# Schizosaccharomyces pombe SPAPB2C8.01 (Putative cell agglutination protein SPAPB2C8.01)

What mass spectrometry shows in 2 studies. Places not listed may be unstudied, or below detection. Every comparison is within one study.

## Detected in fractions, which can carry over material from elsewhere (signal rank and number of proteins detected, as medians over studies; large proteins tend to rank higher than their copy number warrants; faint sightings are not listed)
- cultured cells, culture medium; no. 47 of 2800 (1 study)

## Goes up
- phosphate starvation for 12 h vs phosphate-replete medium [culture medium of Schizosaccharomyces pombe cells grown in defined synthetic medium for 12 h]: 2.6x (n=3)

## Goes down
- phosphate-free medium for 8 h vs before starvation [Schizosaccharomyces pombe whole-cell lysates]: 1.6x
- phosphate-free medium for 12 h vs before starvation [Schizosaccharomyces pombe whole-cell lysates]: 1.5x